# Polr1C, DNA-directed RNA polymerases I and III subunit RPAC1, Drosophila melanogaster

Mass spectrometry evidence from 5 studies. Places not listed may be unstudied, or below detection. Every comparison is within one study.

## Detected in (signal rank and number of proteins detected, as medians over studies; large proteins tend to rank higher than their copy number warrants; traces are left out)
  S2R+ cells | no. 1700 of 4200 (1 study)

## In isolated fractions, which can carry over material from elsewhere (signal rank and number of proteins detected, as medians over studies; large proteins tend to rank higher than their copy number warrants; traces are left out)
  embryo, nucleus | no. 620 of 3600 (1 study)
  L2-4 cells, chromatin | no. 800 of 3400 (1 study)
  Kc167 cells, nucleus | no. 1000 of 3600 (1 study)

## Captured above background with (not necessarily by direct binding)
  nucleic acid affinity pull-downs from lysates of Drosophila melanogaster S2 cells; double-stranded ISD vs single-stranded ISD DNA: 3.7x (n=3)